== cytochrome-b5 reductase (A4GALT), Gallus gallus ==

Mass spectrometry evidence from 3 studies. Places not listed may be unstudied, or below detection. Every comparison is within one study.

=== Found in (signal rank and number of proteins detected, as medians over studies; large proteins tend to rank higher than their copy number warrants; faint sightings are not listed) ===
embryonic fibroblasts | #270 of 2300 (1 study)
brain | #620 of 6300 (1 study)
liver | #1600 of 5300 (1 study)